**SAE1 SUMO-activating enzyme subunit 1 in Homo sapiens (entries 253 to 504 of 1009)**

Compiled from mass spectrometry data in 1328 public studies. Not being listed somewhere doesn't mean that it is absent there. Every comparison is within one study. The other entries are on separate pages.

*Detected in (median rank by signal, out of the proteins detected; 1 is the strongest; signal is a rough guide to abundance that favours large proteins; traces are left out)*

pericytes	rank 890 of 6500 (1 study)
A2780 cells	rank 860 of 6100 (4 studies, 700 to 1200)
bladder cancer cell lines	rank 770 of 4900 (1 study)
iPSC-derived cortical neurons	rank 820 of 5500 (2 studies, 640 to 1000)
SUM159PT cells	rank 830 of 5600 (5 studies, 580 to 1200)
MIA PaCa-2 cells	rank 800 of 5200 (12 studies, middle half 670 to 1400)
tumor pericytes	rank 830 of 5600 (1 study)
RMG-1 cells	rank 560 of 2500 (1 study)
HUVEC-CS cells	rank 860 of 5900 (1 study)
lymphoblastoid cells	rank 670 of 3600 (2 studies, 530 to 820)
Huh7 cells (Homo sapiens with MERS coronavirus)	rank 930 of 6900 (1 study)
AMO-1 cells	rank 710 of 3900 (2 studies, 700 to 710)
MelJuSo cells	rank 800 of 5000 (2 studies, 760 to 840)
PNT1A cells	rank 820 of 5300 (1 study)
CD8+ T cell clones	rank 600 of 2800 (1 study)
pericytes (Homo sapiens with Human immunodeficiency virus 1 with Severe acute respiratory syndrome coronavirus 2)	rank 910 of 6500 (1 study)
Patu-T cells	rank 600 of 2800 (1 study)
ECRF24 cells	rank 650 of 3300 (1 study)
peripheral blood leukemia cells	rank 860 of 5600 (3 studies, 770 to 930)
KURAMOCHI cells	rank 810 of 5100 (1 study)
pluripotent stem cell-derived neurons	rank 730 of 4100 (1 study)
HPNE cells	rank 800 of 4900 (1 study)
ARPE-19 cells	rank 930 of 6600 (2 studies, 910 to 950)
iPSC-derived neural stem cells (Homo sapiens with Zika virus)	rank 440 of 1500 (1 study)
Caki-2 cells	rank 660 of 3300 (1 study)
brainstem organoids	rank 630 of 3000 (1 study)
IMR-90 cells	rank 990 of 7500 (1 study)
retina	rank 740 of 4100 (2 studies, 500 to 970)
MCF-7 cells	rank 780 of 4600 (32 studies, middle half 580 to 1100)
UPMM2 cells	rank 630 of 3000 (1 study)
LM2 cells	rank 1000 of 7400 (1 study)
SKM-1 cells	rank 900 of 6000 (1 study)
B cells	rank 630 of 2900 (3 studies, 580 to 800)
trophectoderm-like cells	rank 1100 of 8600 (1 study)
KM12L4a cells	rank 880 of 5600 (1 study)
peripheral blood AML blasts	rank 870 of 5500 (1 study)
H1299 cells	rank 1000 of 7300 (3 studies, 920 to 1200)
astrocytes (Homo sapiens with Human immunodeficiency virus 1 with Severe acute respiratory syndrome coronavirus 2)	rank 880 of 5600 (1 study)
T-ALL cells	rank 820 of 4800 (2 studies, 780 to 850)
differentiated SH-SY5Y cells	rank 430 of 1300 (1 study)
HSB-2 cells	rank 680 of 3300 (1 study)
OE19 cells	rank 670 of 3200 (1 study)
kidney organoids	rank 740 of 3800 (2 studies, 600 to 870)
MOLM-13 cells	rank 820 of 4800 (4 studies, 310 to 2100)
KM12C cells	rank 980 of 6800 (1 study)
LPS141 cells	rank 970 of 6600 (1 study)
Huh7 cells (Homo sapiens with Severe acute respiratory syndrome coronavirus 2)	rank 920 of 5900 (2 studies, 640 to 1200)
HK-2 cells (Homo sapiens with Severe acute respiratory syndrome coronavirus 2)	rank 790 of 4300 (1 study)
HUVEC	rank 950 of 6300 (6 studies, 790 to 1600)
Jurkat cells	rank 900 of 5600 (19 studies, middle half 570 to 1200)
bone marrow mesenchymal progenitor cells	rank 710 of 3500 (1 study)
HMEC-1 cells	rank 700 of 3300 (1 study)
cortical plate	rank 610 of 2600 (1 study)
HL-60 cells	rank 820 of 4600 (6 studies, 540 to 1500)
iPSC-derived midbrain dopaminergic neurons	rank 1000 of 6800 (2 studies, 650 to 1300)
SW1990 cells	rank 1000 of 7000 (1 study)
Hs68 cells	rank 410 of 1200 (1 study)
iPSC-derived neural stem cells (Homo sapiens with Dengue virus)	rank 470 of 1500 (1 study)
dermal microvascular endothelial cells	rank 1000 of 6700 (2 studies, 670 to 1300)
pancreatic neuroendocrine neoplasm	rank 1000 of 7000 (1 study)
choroid plexus organoids	rank 980 of 6300 (1 study)
peripheral blood mononuclear cells	rank 950 of 5900 (5 studies, 310 to 1500)
AML blasts	rank 940 of 5800 (2 studies, 790 to 1100)
NCM460 cells	rank 450 of 1300 (1 study)
BJ-5ta cells	rank 990 of 6400 (1 study)
iPSC-derived neural stem cells	rank 480 of 1500 (1 study)
intestinal epithelial cell monolayers	rank 920 of 5500 (1 study)
Ramos cells	rank 830 of 4500 (5 studies, 570 to 1200)
pericytes (Homo sapiens with Severe acute respiratory syndrome coronavirus 2)	rank 1000 of 6500 (1 study)
HCT116 cells	rank 900 of 5300 (33 studies, middle half 750 to 1300)
LX-2 cells	rank 1100 of 7300 (2 studies, 850 to 1300)
aortic endothelial cells	rank 980 of 6100 (2 studies, 690 to 1300)
SK-N-SH cells (Homo sapiens with West Nile virus)	rank 720 of 3200 (1 study)
AGS cells	rank 920 of 5300 (3 studies, 720 to 1100)
2102Ep cells	rank 720 of 3200 (1 study)
THP-1 cells	rank 850 of 4400 (19 studies, middle half 670 to 1200)
SK-N-BE(2) cells	rank 1000 of 6600 (2 studies, 580 to 1500)
OMM2.3 cells	rank 730 of 3300 (1 study)
Huh1 cells	rank 980 of 5900 (2 studies, 940 to 1000)
stem cell-derived islets	rank 880 of 4700 (1 study)
astrocytes (Homo sapiens with Severe acute respiratory syndrome coronavirus 2)	rank 960 of 5600 (1 study)
umbilical cord blood	rank 600 of 2200 (1 study)
hTERT RPE-1 cells	rank 1100 of 7100 (3 studies, 1000 to 2500)
neuroblastoma cells	rank 670 of 2700 (2 studies, 150 to 1200)
H1944 cells	rank 670 of 2700 (1 study)
AML cells	rank 990 of 5800 (4 studies, 480 to 1300)
SK-N-SH cells (Homo sapiens with Japanese encephalitis virus)	rank 730 of 3200 (1 study)
A549-ACE2 cells (Homo sapiens with Severe acute respiratory syndrome-related coronavirus)	rank 980 of 5700 (1 study)
LGG275 astrocytoma cells	rank 950 of 5300 (1 study)
SK-N-SH cells	rank 750 of 3300 (1 study)
HepG2 cells	rank 990 of 5800 (21 studies, middle half 610 to 1300)
RD cells	rank 1100 of 7700 (2 studies, 900 to 1400)
SNU-475 cells	rank 420 of 1000 (1 study)
pancreatic stellate cells	rank 690 of 2800 (2 studies, 500 to 880)
CHLA-266 cells	rank 680 of 2700 (1 study)
RERF-LC-KJ cells	rank 750 of 3300 (1 study)
MRC-5 cells	rank 910 of 4700 (2 studies, 770 to 1000)
EA.hy926 cells	rank 1200 of 7900 (2 studies)
luminal progenitor cells	rank 1000 of 5800 (1 study)
NCI-H1650 cells	rank 770 of 3300 (1 study)
SKOV3-IP1 cells	rank 1100 of 6300 (1 study)
H460 cells	rank 920 of 4800 (2 studies, 630 to 1200)
SK-MEL-2 cells	rank 1100 of 6600 (1 study)
BT-474 cells	rank 1000 of 5800 (4 studies, 370 to 1400)
ovarian carcinoma	rank 890 of 4400 (1 study)
A431 cells	rank 1100 of 6200 (4 studies, 690 to 1300)
LN-229 cells	rank 720 of 2900 (1 study)
SeAx cells	rank 790 of 3500 (1 study)
UPMD2 cells	rank 760 of 3200 (1 study)
BT-20 cells	rank 1100 of 6000 (2 studies, 910 to 1200)
RKO cells	rank 1000 of 5600 (8 studies, middle half 920 to 1100)
cultured cancer cells	rank 1200 of 8300 (1 study)
conventional CD4+ T cells	rank 740 of 3000 (1 study)
Panc 10.05 cells	rank 1000 of 5500 (1 study)
HT-29 cells	rank 1200 of 7100 (6 studies, 380 to 1500)
ACHN cells	rank 800 of 3400 (1 study)
MEG-01 cells	rank 1200 of 7300 (2 studies, 710 to 1600)
skin tumor	rank 1100 of 6500 (1 study)
valve interstitial cells	rank 1200 of 7600 (1 study)
prostate cancer cells	rank 1300 of 8400 (2 studies, 800 to 1700)
NCI-H2030 cells	rank 1000 of 5600 (2 studies, 810 to 1300)
U2OS cells	rank 970 of 5000 (19 studies, middle half 770 to 1100)
Ishikawa cells	rank 1000 of 5400 (2 studies, 920 to 1100)
lentoid bodies	rank 1300 of 8700 (1 study)
DKFZ-BT66 cells	rank 1000 of 5700 (1 study)
CD4+ T cells	rank 1000 of 5200 (4 studies, 580 to 3900)
OMM2.5 cells	rank 810 of 3400 (1 study)
U251 cells	rank 1000 of 5400 (3 studies, 640 to 1300)
brain endothelial cells	rank 1300 of 8500 (1 study)
frontal lobe	rank 760 of 3000 (1 study)
A375R cells	rank 1100 of 5600 (1 study)
patient-derived tumoroids	rank 1100 of 6600 (1 study)
THP-1 macrophages	rank 890 of 4000 (10 studies, middle half 870 to 1000)
AsPC-1 cells	rank 900 of 4000 (3 studies, 880 to 1100)
CD4+ CAR-T cells	rank 1000 of 5100 (1 study)
cartilage chondrocytes	rank 790 of 3100 (1 study)
ovarian tumor	rank 1200 of 7300 (3 studies, 890 to 1900)
KM12SM cells	rank 1200 of 6700 (1 study)
GAMG cells	rank 1200 of 7000 (2 studies, 1100 to 1300)
92-1 cells	rank 780 of 2900 (1 study)
HGEK-16 gingival keratinocytes (Homo sapiens with Aggregatibacter actinomycetemcomitans)	rank 830 of 3300 (1 study)
midbrain organoids	rank 960 of 4400 (2 studies, 900 to 1000)
iPSC-derived neurons	rank 1200 of 6800 (6 studies, 620 to 2000)
WPMY-1 cells	rank 810 of 3100 (1 study)
RPE1 cells	rank 810 of 3000 (5 studies, 650 to 820)
HFF-1 cells (Homo sapiens with Human betaherpesvirus 5)	rank 1000 of 5100 (1 study)
OVCAR-8 cells	rank 1100 of 6000 (3 studies, 660 to 1700)
HPAC cells	rank 720 of 2400 (3 studies, 690 to 840)
OV81.2 cells	rank 1200 of 7200 (1 study)
induced regulatory T cells	rank 870 of 3500 (1 study)
naive B cells	rank 850 of 3300 (2 studies, 810 to 890)
placenta barrier model	rank 1200 of 7000 (1 study)
hippocampal graft (Homo sapiens with Mus musculus)	rank 1300 of 7600 (1 study)
143B cells	rank 1000 of 4500 (1 study)
mesenchymal stem cells	rank 1200 of 6300 (3 studies, 860 to 1600)
metastatic tumor	rank 680 of 2100 (1 study)
medulloblastoma tumor	rank 1400 of 8300 (1 study)
NCI-H1975 cells	rank 1100 of 5500 (2 studies, 1100 to 1200)
HGEK-16 gingival keratinocytes (Homo sapiens with Aggregatibacter aphrophilus)	rank 870 of 3300 (1 study)
H4 neuroglioma cells	rank 890 of 3500 (1 study)
EGI-1 cells	rank 1200 of 5800 (1 study)
bone marrow leukemic blasts	rank 710 of 2200 (1 study)
trophoblast stem cells	rank 1100 of 5200 (2 studies, 980 to 1200)
LS180 cells	rank 1600 of 11000 (1 study)
articular chondrocytes	rank 1300 of 7200 (1 study)
MO3.13 cells	rank 660 of 1800 (4 studies, 160 to 960)
regulatory T cells	rank 860 of 3100 (1 study)
Caki-1 cells	rank 810 of 2800 (2 studies, 710 to 910)
NCI-H660 cells	rank 1500 of 9500 (1 study)
HFFF2 cells	rank 1300 of 6700 (1 study)
endothelial cells	rank 800 of 2700 (2 studies, 690 to 900)
BE(2)-C cells	rank 1100 of 5400 (2 studies, 720 to 1600)
bone marrow stromal stem cells	rank 940 of 3700 (1 study)
tonsil	rank 1100 of 5000 (1 study)
SCC61 cells	rank 900 of 3300 (1 study)
CD8+ T cells	rank 800 of 2600 (3 studies, 780 to 1400)
C1R cells	rank 740 of 2200 (1 study)
RPMI-8226 cells	rank 1200 of 6200 (2 studies, 1100 to 1400)
vertebra	rank 1200 of 5700 (1 study)
Huh7 xenograft tumor (Homo sapiens with Mus musculus)	rank 1000 of 4400 (1 study)
JSQ-3 cells	rank 900 of 3300 (1 study)
THP-1 cells (Homo sapiens with Semliki Forest virus)	rank 1100 of 4900 (1 study)
WI-38 cells	rank 790 of 2500 (1 study)
cardiac endothelial cells	rank 1400 of 8400 (1 study)
lung endothelial cells	rank 1500 of 8500 (1 study)
activated CD4+ T cells	rank 920 of 3400 (1 study)
T cells	rank 960 of 3700 (7 studies, 590 to 1500)
synovial fibroblasts	rank 1200 of 6000 (1 study)
DKFZ-BT40 cells	rank 1200 of 5600 (1 study)
N/TERT keratinocytes	rank 1100 of 4700 (1 study)
imBMEP-A cells	rank 940 of 3500 (1 study)
pelvis bone marrow	rank 1200 of 5500 (1 study)
endothelial colony forming cells	rank 1500 of 8300 (1 study)
kidney endothelial cells	rank 1500 of 8500 (1 study)
SNU-387 cells	rank 1300 of 6300 (2 studies)
RPTEC/TERT1 cells	rank 920 of 3300 (2 studies, 850 to 1000)
enteroids	rank 1300 of 6300 (1 study)
JHOC-5 cells	rank 1300 of 6900 (2 studies, 1300 to 1400)
liver endothelial cells	rank 1500 of 8400 (1 study)
hTERT-BJ-5ta fibroblasts	rank 780 of 2300 (1 study)
peripheral blood leukocytes	rank 1000 of 4100 (1 study)
skin mast cells	rank 880 of 2900 (1 study)
organotypic epidermis	rank 1300 of 6700 (1 study)
glioblastoma cells	rank 1200 of 5000 (6 studies, 620 to 1800)
NCI-H292 cells	rank 730 of 2000 (1 study)
AC16 cells	rank 1300 of 6500 (2 studies, 1300 to 1400)
Caco-2 cells	rank 1200 of 4900 (6 studies, 540 to 1800)
CD3+ T cells	rank 920 of 3100 (1 study)
pancreatic cancer cells	rank 1300 of 6300 (3 studies, 860 to 1400)
HGEK-16 gingival keratinocytes (Homo sapiens with Aggregatibacter aphrophilus with Aggregatibacter actinomycetemcomitans)	rank 960 of 3300 (1 study)
MDA-MB-231-LM2 cells	rank 1200 of 5600 (1 study)
SK-BR-3 cells	rank 1200 of 5600 (3 studies, 930 to 1400)
vertebra bone marrow	rank 1200 of 5400 (1 study)
T47D cells	rank 1100 of 4300 (8 studies, middle half 860 to 1300)
diffuse intrinsic pontine glioma cells	rank 860 of 2600 (1 study)
stem cell-derived cardiomyocyte aggregates	rank 1100 of 4000 (1 study)
colorectal cancer organoids	rank 1300 of 6200 (3 studies, 510 to 1400)
fibroblasts	rank 1400 of 6800 (5 studies, 650 to 1700)
ACH-3P cells	rank 860 of 2600 (1 study)
SUIT-2.028 cells	rank 700 of 1700 (1 study)
cortical neurons	rank 780 of 2200 (1 study)
HEL cells	rank 1300 of 5500 (1 study)
ChiPS4 cells	rank 1000 of 3900 (1 study)
OVSAHO cells	rank 1200 of 5000 (1 study)
SW48 cells	rank 980 of 3400 (1 study)
MDA-MB-415 cells	rank 1100 of 4000 (1 study)
dermal lymphatic endothelial cells	rank 1200 of 4600 (1 study)
EBC-1 cells	rank 1200 of 5000 (2 studies, 760 to 1700)
skull bone marrow	rank 1100 of 4300 (1 study)
LNCaP-abl cells	rank 750 of 1900 (1 study)
CHME3 cells	rank 1100 of 3800 (1 study)
SU-DIPGXIII cells	rank 890 of 2600 (1 study)
adipose tissue mast cells	rank 950 of 3000 (1 study)
podocytes	rank 900 of 2700 (2 studies, 900 to 910)
HEK293T cells (Homo sapiens with Severe acute respiratory syndrome coronavirus 2)	rank 1300 of 5200 (1 study)
DU145 cells	rank 1400 of 6200 (2 studies, 1200 to 1500)
HPDE cells	rank 880 of 2500 (1 study)
pleura	rank 1300 of 5500 (1 study)
THP-1 cells (Homo sapiens with Mycobacterium marinum)	rank 970 of 3100 (1 study)
coronary artery endothelial cells	rank 1100 of 3900 (4 studies, 1000 to 1200)
D283 Med cells	rank 1700 of 9600 (1 study)
osteoblasts	rank 1500 of 7100 (1 study)
H292 cells	rank 720 of 1700 (1 study)
trophectoderm stem cells	rank 980 of 3000 (1 study)
adipose-derived stem cells	rank 990 of 3100 (1 study)
U-87 MG cells	rank 1500 of 7400 (3 studies, 750 to 2100)
HGEK-16 gingival keratinocytes	rank 990 of 3100 (1 study)
PC-3 cells	rank 1400 of 5800 (10 studies, middle half 1100 to 1500)
tumor interstitial fluid	rank 660 of 1400 (2 studies, 350 to 980)
acute myeloid leukemia cells	rank 1200 of 4300 (1 study)
bone marrow mesenchymal stem cells	rank 1100 of 4000 (3 studies, 1100 to 1300)
blood outgrowth endothelial cells	rank 1600 of 8300 (1 study)